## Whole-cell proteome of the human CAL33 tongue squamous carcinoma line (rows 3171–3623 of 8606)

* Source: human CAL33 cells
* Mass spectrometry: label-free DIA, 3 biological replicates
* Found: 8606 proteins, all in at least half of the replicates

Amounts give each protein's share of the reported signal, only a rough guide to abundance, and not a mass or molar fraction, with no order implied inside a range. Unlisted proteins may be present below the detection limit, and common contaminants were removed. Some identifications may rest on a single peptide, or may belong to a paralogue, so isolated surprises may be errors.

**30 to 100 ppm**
* AAGAB
* AAR2
* AARS2
* ABRAXAS2
* ABT1
* ACTR1B
* ACYP1
* AJUBA
* ANAPC1
* ANKRD10
* AP1G2
* AP3B2
* AP3M1
* ARHGEF11
* ARHGEF2
* ARHGEF7
* ARMC8
* ARRDC1
* ASF1B
* ATG4B
* ATP6AP1
* BAIAP2L1
* BAZ1A
* BCKDHB
* BCL10
* BIN1
* CARMIL1
* CCDC134
* CCDC167
* CCNDBP1
* CCNH
* CDC16
* CDC40
* CDK13
* CETN2
* CFAP20
* CGAS
* CHAF1A
* CHRAC1
* CISD1
* CLK3
* CLN3
* CMTR1
* CNOT9
* COBLL1
* COIL
* COMMD3
* CPS1
* CREBBP
* CRELD2
* CRIP1
* CRMP1
* CRYBG1
* CTCF
* CTSC
* CTSH
* CYP2S1
* DAB2IP
* DCAF7
* DDX28
* DDX41
* DHPS
* DHRS3
* DIMT1
* DMBT1
* DNAJB6
* DNASE2
* DPH1
* DPH5
* DUSP11
* DUSP3
* DYNLL2
* DYRK1A
* E9PSI1 Transmembrane 9 superfamily member
* ECSIT
* EFR3A
* EHMT2
* ELMOD2
* EMC10
* EPHB3
* EPM2A
* ERAL1
* ERAP1
* ERC1
* ERGIC1
* EVPL
* EXOSC2
* FADD
* FAM3A
* FBXO22
* FHOD1
* FKBP11
* FNDC3A
* FNTB
* FRG1
* FRYL
* GALK1
* GEMIN4
* GINS4
* GIT1
* GJB3
* GLTP
* GMFB
* GNA13
* GNPDA2
* GOLM2
* GOLT1B
* GPAA1
* GPALPP1
* GPN1
* GPX1
* GPX4
* GRAP2
* GSDMD
* GSK3A
* GTF2E2
* GTF3C5
* H0YIV9 Glutamyl-tRNA(Gln) amidotransferase subunit C, mitochondrial
* HBS1L
* HDHD3
* HELLS
* HIKESHI
* HOMER3
* HTT
* IER3IP1
* IFI35
* INF2
* INTS13
* INTS5
* IPO8
* ITGA4
* IVNS1ABP
* KIF20A
* KIF22
* KIF2C
* KLF5
* KNOP1
* LDLRAP1
* LGALS8
* LIG3
* LRATD2
* LRCH3
* LRWD1
* LTV1
* MAIP1
* MAPK14
* MARCHF5
* MARCKSL1
* MDC1
* MDN1
* MED25
* MIEF1
* MLF2
* MOCOS
* MOV10
* MRM3
* MRPL10
* MRPS12
* MRPS30
* MTFP1
* MTOR
* MVD
* MYH10
* MYO6
* N4BP2L2
* NAPG
* NCBP3
* NCOA7
* NDUFS5
* NEK7
* NFIC
* NFKBIB
* NGDN
* NKRF
* NME2P1
* NNT
* NOC3L
* NOP10
* NPC1
* NUCB2
* NUDT4
* NUP42
* OASL
* OSBPL9
* OXCT1
* PAPOLA
* PARD3
* PBRM1
* PCM1
* PDLIM2
* PDP1
* PDPK1
* PENK
* PEX14
* PFKFB3
* PHACTR4
* PHF21A
* PI4K2A
* PIGK
* PKN2
* PMM1
* PNKD
* POLR2M
* POM121C
* PPP1R14C
* PPP1R2
* PPP6C
* PPP6R1
* PRIM1
* PRKAR2A
* PRKCD
* PRKCI
* PRKG1
* PRKRA
* PROCR
* PRP4K
* PRPF38B
* PRR15
* PSMG2
* PTRHD1
* PUS7
* PXMP2
* PYCR1
* QRSL1
* QTRT2
* RAB5A
* RAB5B
* RABGGTA
* RAD18
* RBM34
* RCL1
* RDH13
* RDH14
* RFK
* RGS10
* RIPK1
* RMDN3
* RO60
* RPAP3
* RRAGA
* RTCA
* RTN4IP1
* SAMD1
* SCAF1
* SCAF8
* SCCPDH
* SCEL
* SCYL2
* SDF2L1
* SERPINB1
* SHPK
* SLC20A1
* SLC35A4
* SLC44A1
* SLTM
* SMARCB1
* SMARCD1
* SMC6
* SMG6
* SMIM11
* SMPDL3B
* SMYD5
* SNX27
* SNX4
* SPC24
* SPINT1
* SPTLC2
* SRA1
* STK10
* STK11IP
* STXBP2
* SUGP1
* SUPT5H
* SURF6
* SYNJ1
* TACO1
* TACSTD2
* TAF4
* TAOK2
* TATDN1
* TAX1BP1
* TFB2M
* TFCP2
* THOC1
* TICAM2/TMED7
* TMA16
* TMBIM1
* TMEM127
* TMEM205
* TMEM209
* TMEM230
* TMEM30A
* TMEM40
* TMEM87A
* TMTC3
* TNFAIP2
* TNS3
* TOR1B
* TPMT
* TRADD
* TRMT2A
* TRUB1
* TSPAN9
* TSR2
* TTC27
* TUBGCP3
* UBE2D1/UBE2D4
* UBLCP1
* UFC1
* UPF3B
* USP28
* UTP6
* UTRN
* VCPKMT
* VKORC1L1
* VMA12
* VPS28
* VPS45
* VTI1B
* WAC
* WASHC5
* WDR26
* WDR82
* WIPF2
* WRNIP1
* YIPF6
* YTHDF1
* ZC3H18
* ZC3H7B
* ZDHHC13
* ZDHHC5
* ZFP36L2
* ZGPAT
* ZNF143
* ZNF316
* ZNF638
* ZNFX1
* ZNRF2

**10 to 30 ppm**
* AGO1
* AHCTF1
* AP1S3
* BCAM
* BCL2L12
* BRK1
* BROX
* C12orf57
* CCDC12
* CCDC59
* CDK5RAP3
* CERS6
* CFDP1
* CMC2
* COG5
* COMMD10
* COMMD9
* COQ9
* DAPP1
* DDX51
* EMC3
* EXOC7
* FAM50A
* FAM83D
* FAM98A
* FAR1
* FKBP8
* FOXRED1
* GATB
* GBE1
* GCC2
* GINS3
* GNB4
* GOLGA4
* GOPC
* GPR107
* GPX8
* GSK3B
* HAUS6
* HEBP2
* HSF1
* HTATSF1
* IFI44
* ILK
* ITGAE
* ITPRIPL2
* KDM2A
* LARP7
* LMAN2L
* LPCAT4
* LRRC1
* LSM2
* MMUT
* MTPAP
* MTX3
* NAA35
* NCAPG2
* NCKAP1L
* NEK4
* NEK9
* NLE1
* NOL7
* NOMO1
* NOP14
* NTPCR
* NXT1
* OARD1
* P3H1
* P4HA2
* PARP14
* PHLDA2
* PHYHIPL
* PIGS
* PIK3R4
* PKN1
* PLBD2
* PLRG1
* POGLUT1
* PPT1
* PTTG1IP
* RANBP9
* RAPGEF6
* RBM38
* RCOR1
* RETSAT
* RNMT
* RPL37
* RPRD2
* RPUSD2
* SASH3
* SLC27A4
* SMIM12
* SMIM20
* SNRNP27
* SPNS1
* SYK
* TBC1D15
* TBCE
* TMEM167A
* TMX4
* TRIM26
* TRIM33
* TSEN15
* TSPYL1
* TXNDC11
* UQCC1
* UQCC2
* USP33
* WIZ
* XRN1
* ZCCHC8
* ZNF318
* ZNF385A
* ZNF593
* ZNF622